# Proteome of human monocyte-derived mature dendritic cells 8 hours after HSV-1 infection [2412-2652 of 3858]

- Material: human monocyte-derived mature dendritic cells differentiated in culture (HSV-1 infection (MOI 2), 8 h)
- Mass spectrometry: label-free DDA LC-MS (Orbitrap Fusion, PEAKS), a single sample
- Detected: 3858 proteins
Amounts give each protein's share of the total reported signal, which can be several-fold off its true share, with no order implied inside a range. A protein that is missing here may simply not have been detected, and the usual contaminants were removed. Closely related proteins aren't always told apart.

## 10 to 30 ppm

| gene | protein name | organism |
| --- | --- | --- |
| ACACA | Acetyl-CoA carboxylase 1 | Homo sapiens |
| ACBD3 | Golgi resident protein GCP60 | Homo sapiens |
| ACBD5 | Acyl-CoA-binding domain-containing protein 5 | Homo sapiens |
| ACY1 | Aminoacylase | Homo sapiens |
| AK4 | Adenylate kinase 4, mitochondrial | Homo sapiens |
| AKAP8 | A-kinase anchor protein 8 | Homo sapiens |
| ALDH3B1 | Aldehyde dehydrogenase family 3 member B1 | Homo sapiens |
| ANO6 | Anoctamin-6 | Homo sapiens |
| AP1G2 | AP-1 complex subunit gamma-like 2 | Homo sapiens |
| APAF1 | Apoptotic protease-activating factor 1 | Homo sapiens |
| ARAF | Serine/threonine-protein kinase A-Raf | Homo sapiens |
| ARHGAP26 | Rho GTPase-activating protein 26 | Homo sapiens |
| ARL3 | ADP-ribosylation factor-like protein 3 | Homo sapiens |
| ASAP2 | Arf-GAP with SH3 domain, ANK repeat and PH domain-containing protein 2 | Homo sapiens |
| ASPSCR1 | Tether containing UBX domain for GLUT4 | Homo sapiens |
| ATXN3 | Ataxin-3 | Homo sapiens |
| BAIAP2 | BAR/IMD domain-containing adapter protein 2 | Homo sapiens |
| BATF3 | Basic leucine zipper transcriptional factor ATF-like 3 | Homo sapiens |
| BECN1 | Beclin-1 | Homo sapiens |
| BET1 | BET1 homolog | Homo sapiens |
| C17orf62 | Essential for reactive oxygen species protein | Homo sapiens |
| CALU | Calumenin | Homo sapiens |
| CBX5 | Chromobox protein homolog 5 | Homo sapiens |
| CCDC43 | Coiled-coil domain-containing protein 43 | Homo sapiens |
| CCDC88B | Coiled-coil domain-containing protein 88B | Homo sapiens |
| CD180 | CD180 antigen | Homo sapiens |
| CD1A | T-cell surface glycoprotein CD1a | Homo sapiens |
| CDC27 | Cell division cycle protein 27 homolog | Homo sapiens |
| CDK5 | Cyclin-dependent kinase 5 | Homo sapiens |
| CDS2 | Phosphatidate cytidylyltransferase 2 | Homo sapiens |
| CHMP2A | Charged multivesicular body protein 2a | Homo sapiens |
| CHMP3 | Charged multivesicular body protein 3 | Homo sapiens |
| CHUK | Inhibitor of nuclear factor kappa-B kinase subunit alpha | Homo sapiens |
| CLCC1 | Chloride channel CLIC-like protein 1 | Homo sapiens |
| CLIC6 | Chloride intracellular channel protein 6 | Homo sapiens |
| CLIP2 | CAP-Gly domain-containing linker protein 2 | Homo sapiens |
| CLPB | Mitochondrial disaggregase | Homo sapiens |
| CMC1 | COX assembly mitochondrial protein homolog | Homo sapiens |
| CNN3 | Calponin-3 | Homo sapiens |
| COA6 | Cytochrome c oxidase assembly factor 6 homolog | Homo sapiens |
| COG3 | Conserved oligomeric Golgi complex subunit 3 | Homo sapiens |
| COMMD4 | COMM domain-containing protein 4 | Homo sapiens |
| COQ9 | Ubiquinone biosynthesis protein COQ9, mitochondrial | Homo sapiens |
| CPM | Carboxypeptidase M | Homo sapiens |
| CRAT | Carnitine O-acetyltransferase | Homo sapiens |
| CREB1 | Cyclic AMP-responsive element-binding protein 1 | Homo sapiens |
| CSTF3 | Cleavage stimulation factor subunit 3 | Homo sapiens |
| CUL3 | Cullin-3 | Homo sapiens |
| DCP1A | mRNA-decapping enzyme 1A | Homo sapiens |
| DCTN1 | Dynactin subunit 1 | Homo sapiens |
| DHRS7B | Dehydrogenase/reductase SDR family member 7B | Homo sapiens |
| DHRS9 | Dehydrogenase/reductase SDR family member 9 | Homo sapiens |
| DNAH5 | Dynein axonemal heavy chain 5 | Homo sapiens |
| DRG1 | Developmentally-regulated GTP-binding protein 1 | Homo sapiens |
| DUSP22 | Dual specificity protein phosphatase 22 | Homo sapiens |
| DUT | Deoxyuridine 5'-triphosphate nucleotidohydrolase, mitochondrial | Homo sapiens |
| EIF1AY | Eukaryotic translation initiation factor 1A, Y-chromosomal | Homo sapiens |
| EIF2B3 | Translation initiation factor eIF2B subunit gamma | Homo sapiens |
| ENG | Endoglin | Homo sapiens |
| EPB41L3 | Band 4.1-like protein 3 | Homo sapiens |
| ERLEC1 | Endoplasmic reticulum lectin 1 | Homo sapiens |
| EXOC7 | Exocyst complex component 7 | Homo sapiens |
| FAM107B | Protein FAM107B | Homo sapiens |
| FAM3C | Protein FAM3C | Homo sapiens |
| FBL | rRNA 2'-O-methyltransferase fibrillarin | Homo sapiens |
| FDX1 | Adrenodoxin, mitochondrial | Homo sapiens |
| FDXR | NADPH:adrenodoxin oxidoreductase mitochondrial | Homo sapiens |
| FES | Tyrosine-protein kinase Fes/Fps | Homo sapiens |
| FHL1 | Four and a half LIM domains protein 1 | Homo sapiens |
| FIP1L1 | Pre-mRNA 3'-end-processing factor FIP1 | Homo sapiens |
| GABARAP | Gamma-aminobutyric acid receptor-associated protein | Homo sapiens |
| gC | Envelope glycoprotein C | Human herpesvirus 1 |
| GCC2 | GRIP and coiled-coil domain-containing protein 2 | Homo sapiens |
| GCDH | Glutaryl-CoA dehydrogenase, mitochondrial | Homo sapiens |
| GET4 | Golgi to ER traffic protein 4 homolog | Homo sapiens |
| gG | Envelope glycoprotein G | Human herpesvirus 1 |
| GGA1 | ADP-ribosylation factor-binding protein GGA1 | Homo sapiens |
| GMDS | GDP-mannose 4,6 dehydratase | Homo sapiens |
| GMPS | GMP synthase [glutamine-hydrolyzing] | Homo sapiens |
| GOLPH3 | Golgi phosphoprotein 3 | Homo sapiens |
| GOLT1B | Vesicle transport protein GOT1B | Homo sapiens |
| GPD1L | Glycerol-3-phosphate dehydrogenase 1-like protein | Homo sapiens |
| GRK3 | G protein-coupled receptor kinase 3 | Homo sapiens |
| GSK3A | Glycogen synthase kinase-3 alpha | Homo sapiens |
| H0Y626 | RING-type E3 ubiquitin transferase | Homo sapiens |
| HCCS | Holocytochrome c-type synthase | Homo sapiens |
| HERC4 | Probable E3 ubiquitin-protein ligase HERC4 | Homo sapiens |
| HEXIM1 | Protein HEXIM1 | Homo sapiens |
| HOMER2 | Homer protein homolog 2 | Homo sapiens |
| HS1BP3 | HCLS1-binding protein 3 | Homo sapiens |
| IGSF8 | Immunoglobulin superfamily member 8 | Homo sapiens |
| ISYNA1 | Inositol-3-phosphate synthase 1 | Homo sapiens |
| ITPR2 | Inositol 1,4,5-trisphosphate-gated calcium channel ITPR2 | Homo sapiens |
| JMJD6 | Bifunctional arginine demethylase and lysyl-hydroxylase JMJD6 | Homo sapiens |
| JUNB | Transcription factor JunB | Homo sapiens |
| KIAA0930 | Uncharacterized protein KIAA0930 | Homo sapiens |
| LEMD2 | LEM domain-containing protein 2 | Homo sapiens |
| LGALS9B | Galectin-9B | Homo sapiens |
| LGMN | Legumain | Homo sapiens |
| LIMCH1 | LIM and calponin homology domains-containing protein 1 | Homo sapiens |
| LIMD1 | LIM domain-containing protein 1 | Homo sapiens |
| LIMD2 | LIM domain-containing protein 2 | Homo sapiens |
| LMNA | Prelamin-A/C | Homo sapiens |
| LPGAT1 | Acyl-CoA:lysophosphatidylglycerol acyltransferase 1 | Homo sapiens |
| LRRC57 | Leucine-rich repeat-containing protein 57 | Homo sapiens |
| LUZP1 | Leucine zipper protein 1 | Homo sapiens |
| LYST | Lysosomal-trafficking regulator | Homo sapiens |
| MAIP1 | m-AAA protease-interacting protein 1, mitochondrial | Homo sapiens |
| MAN2B2 | Alpha-mannosidase | Homo sapiens |
| MAP2K2 | Dual specificity mitogen-activated protein kinase kinase 2 | Homo sapiens |
| MAP3K7 | Mitogen-activated protein kinase kinase kinase 7 | Homo sapiens |
| MAP7D1 | MAP7 domain-containing protein 1 | Homo sapiens |
| MCCC1 | Methylcrotonoyl-CoA carboxylase subunit alpha, mitochondrial | Homo sapiens |
| MCMBP | Mini-chromosome maintenance complex-binding protein | Homo sapiens |
| MICALL1 | MICAL-like protein 1 | Homo sapiens |
| MLYCD | Malonyl-CoA decarboxylase, mitochondrial | Homo sapiens |
| MPST | 3-mercaptopyruvate sulfurtransferase | Homo sapiens |
| MROH1 | Maestro heat-like repeat-containing protein family member 1 | Homo sapiens |
| MRPL15 | Large ribosomal subunit protein uL15m | Homo sapiens |
| MRPL49 | Large ribosomal subunit protein mL49 | Homo sapiens |
| MRPS18B | Small ribosomal subunit protein mS40 | Homo sapiens |
| MT-ND1 | NADH-ubiquinone oxidoreductase chain 1 | Homo sapiens |
| MT-ND5 | NADH-ubiquinone oxidoreductase chain 5 | Homo sapiens |
| MTCH1 | Mitochondrial carrier homolog 1 | Homo sapiens |
| MTMR6 | Phosphatidylinositol-3,5-bisphosphate 3-phosphatase MTMR6 | Homo sapiens |
| MYL6B | Myosin light chain 6B | Homo sapiens |
| MYO5A | Unconventional myosin-Va | Homo sapiens |
| NAPG | Gamma-soluble NSF attachment protein | Homo sapiens |
| NBEAL2 | Neurobeachin-like protein 2 | Homo sapiens |
| NCOA5 | Nuclear receptor coactivator 5 | Homo sapiens |
| NDUFA6 | NADH dehydrogenase [ubiquinone] 1 alpha subcomplex subunit 6 | Homo sapiens |
| NEDD8-MDP1 | NEDD8-MDP1 readthrough | Homo sapiens |
| NEK6 | Serine/threonine-protein kinase Nek6 | Homo sapiens |
| NEMF | Ribosome quality control complex subunit NEMF | Homo sapiens |
| NFKBIB | NF-kappa-B inhibitor beta | Homo sapiens |
| NHP2 | H/ACA ribonucleoprotein complex subunit 2 | Homo sapiens |
| NMRK1 | Nicotinamide riboside kinase 1 | Homo sapiens |
| NUDCD2 | NudC domain-containing protein 2 | Homo sapiens |
| NUP210 | Nuclear pore membrane glycoprotein 210 | Homo sapiens |
| NUP43 | Nucleoporin Nup43 | Homo sapiens |
| NUP58 | Nucleoporin p58/p45 | Homo sapiens |
| NUP98 | Nuclear pore complex protein Nup98-Nup96 | Homo sapiens |
| ORAI1 | Calcium release-activated calcium channel protein 1 | Homo sapiens |
| OTULINL | Inactive ubiquitin thioesterase OTULINL | Homo sapiens |
| OXA1L | Mitochondrial inner membrane protein OXA1L | Homo sapiens |
| PALM2AKAP2 | PALM2-AKAP2 fusion protein | Homo sapiens |
| PARP4 | Protein mono-ADP-ribosyltransferase PARP4 | Homo sapiens |
| PELP1 | Proline- glutamic acid- and leucine-rich protein 1 | Homo sapiens |
| PIK3C3 | Phosphatidylinositol 3-kinase | Homo sapiens |
| PIK3CD | Phosphatidylinositol 4 5-bisphosphate 3-kinase catalytic subunit delta isoform | Homo sapiens |
| PIR | Pirin | Homo sapiens |
| PLEKHF2 | Pleckstrin homology domain-containing family F member 2 | Homo sapiens |
| PLRG1 | Pleiotropic regulator 1 | Homo sapiens |
| PLSCR1 | Phospholipid scramblase | Homo sapiens |
| POLR2C | DNA-directed RNA polymerase II subunit RPB3 | Homo sapiens |
| POLR2E | DNA-directed RNA polymerases I II and III subunit RPABC1 | Homo sapiens |
| PPCDC | Phosphopantothenoylcysteine decarboxylase | Homo sapiens |
| PPIG | Peptidyl-prolyl cis-trans isomerase G | Homo sapiens |
| PPIP5K2 | Inositol hexakisphosphate and diphosphoinositol-pentakisphosphate kinase 2 | Homo sapiens |
| PPME1 | Protein phosphatase methylesterase 1 | Homo sapiens |
| PPP1R11 | E3 ubiquitin-protein ligase PPP1R11 | Homo sapiens |
| PRDX2 | Peroxiredoxin-2 | Homo sapiens |
| PRPSAP2 | Phosphoribosyl pyrophosphate synthase-associated protein 2 | Homo sapiens |
| PSTPIP1 | Proline-serine-threonine phosphatase-interacting protein 1 | Homo sapiens |
| PURA | Transcriptional activator protein Pur-alpha | Homo sapiens |
| PURB | Transcriptional regulator protein Pur-beta | Homo sapiens |
| PWP1 | Periodic tryptophan protein 1 homolog | Homo sapiens |
| QRICH1 | Transcriptional regulator QRICH1 | Homo sapiens |
| RABGAP1 | Rab GTPase-activating protein 1 | Homo sapiens |
| RABL6 | Rab-like protein 6 | Homo sapiens |
| RAPGEF1 | Rap guanine nucleotide exchange factor 1 | Homo sapiens |
| RBBP7 | Histone-binding protein RBBP7 | Homo sapiens |
| RBM22 | Pre-mRNA-splicing factor RBM22 | Homo sapiens |
| RBM26 | RNA-binding protein 26 | Homo sapiens |
| RBPJ | Recombining binding protein suppressor of hairless | Homo sapiens |
| RER1 | Protein RER1 | Homo sapiens |
| RIC8A | Chaperone Ric-8A | Homo sapiens |
| RIPK3 | Receptor-interacting serine/threonine-protein kinase 3 | Homo sapiens |
| RMDN2 | Regulator of microtubule dynamics protein 2 | Homo sapiens |
| RNF31 | E3 ubiquitin-protein ligase RNF31 | Homo sapiens |
| ROCK1 | Rho-associated protein kinase 1 | Homo sapiens |
| ROCK2 | Rho-associated protein kinase 2 | Homo sapiens |
| RPIA | Ribose-5-phosphate isomerase | Homo sapiens |
| RPRD1B | Regulation of nuclear pre-mRNA domain-containing protein 1B | Homo sapiens |
| S100A13 | Protein S100-A13 | Homo sapiens |
| SAFB | Scaffold attachment factor B1 | Homo sapiens |
| SART1 | U4/U6.U5 tri-snRNP-associated protein 1 | Homo sapiens |
| SCAMP1 | Secretory carrier-associated membrane protein 1 | Homo sapiens |
| SEMA4A | Semaphorin-4A | Homo sapiens |
| SEPT10 | Septin-10 | Homo sapiens |
| SESN3 | Sestrin-3 | Homo sapiens |
| SLAIN2 | SLAIN motif-containing protein 2 | Homo sapiens |
| SLC25A13 | Electrogenic aspartate/glutamate antiporter SLC25A13, mitochondrial | Homo sapiens |
| SLC5A6 | Sodium-dependent multivitamin transporter | Homo sapiens |
| SMAP1 | Stromal membrane-associated protein 1 | Homo sapiens |
| SMARCA4 | SWI/SNF-related matrix-associated actin-dependent regulator of chromatin subfamily A member 4 | Homo sapiens |
| SMNDC1 | Survival of motor neuron-related-splicing factor 30 | Homo sapiens |
| SMPD4 | Sphingomyelin phosphodiesterase 4 | Homo sapiens |
| SMU1 | WD40 repeat-containing protein SMU1 | Homo sapiens |
| SNAP29 | Synaptosomal-associated protein 29 | Homo sapiens |
| SPTBN4 | Spectrin beta chain | Homo sapiens |
| SSH3 | Protein phosphatase Slingshot homolog 3 | Homo sapiens |
| ST3GAL1 | CMP-N-acetylneuraminate-beta-galactosamide-alpha-2,3-sialyltransferase 1 | Homo sapiens |
| STAM | Signal transducing adapter molecule 1 | Homo sapiens |
| STOM | Stomatin | Homo sapiens |
| SYAP1 | Synapse-associated protein 1 | Homo sapiens |
| TACO1 | Translational activator of cytochrome c oxidase 1 | Homo sapiens |
| TANK | TRAF family member-associated NF-kappa-B activator | Homo sapiens |
| TAOK1 | Serine/threonine-protein kinase TAO1 | Homo sapiens |
| TBC1D10B | TBC1 domain family member 10B | Homo sapiens |
| TBRG4 | FAST kinase domain-containing protein 4 | Homo sapiens |
| TFIP11 | Tuftelin-interacting protein 11 | Homo sapiens |
| THUMPD1 | THUMP domain-containing protein 1 | Homo sapiens |
| TM6SF1 | Transmembrane 6 superfamily member 1 | Homo sapiens |
| TMED1 | Transmembrane emp24 domain-containing protein 1 | Homo sapiens |
| TMED8 | Protein TMED8 | Homo sapiens |
| TMEM222 | Transmembrane protein 222 | Homo sapiens |
| TMPIT | Transmembrane protein 120A | Homo sapiens |
| TNS3 | Tensin-3 | Homo sapiens |
| TOP2B | DNA topoisomerase 2 | Homo sapiens |
| TPR | Nucleoprotein TPR | Homo sapiens |
| TRABD | TraB domain-containing protein | Homo sapiens |
| TRAPPC11 | Trafficking protein particle complex subunit 11 | Homo sapiens |
| TST | Thiosulfate sulfurtransferase | Homo sapiens |
| TUBGCP2 | Gamma-tubulin complex component 2 | Homo sapiens |
| TWF1 | Twinfilin-1 | Homo sapiens |
| UBE4A | Ubiquitin conjugation factor E4 A | Homo sapiens |
| UBQLN2 | Ubiquilin-2 | Homo sapiens |
| UL32 | Packaging protein UL32 | Human herpesvirus 1 |
| UL41 | Virion host shutoff protein | Human herpesvirus 1 |
| USP24 | Ubiquitin carboxyl-terminal hydrolase 24 | Homo sapiens |
| USP4 | Ubiquitin carboxyl-terminal hydrolase 4 | Homo sapiens |
| VKORC1L1 | Vitamin K epoxide reductase complex subunit 1-like protein 1 | Homo sapiens |
| VPS36 | Vacuolar protein-sorting-associated protein 36 | Homo sapiens |
| VPS51 | Vacuolar protein sorting-associated protein 51 homolog | Homo sapiens |
| VTI1A | Vesicle transport through interaction with t-SNAREs homolog 1A | Homo sapiens |
| WDR11 | WD repeat-containing protein 11 | Homo sapiens |
| WFS1 | Wolframin | Homo sapiens |
| WTAP | Pre-mRNA-splicing regulator WTAP | Homo sapiens |
| YTHDF3 | YTH domain family member 3 isoform CRA_a | Homo sapiens |
| ZNF326 | DBIRD complex subunit ZNF326 | Homo sapiens |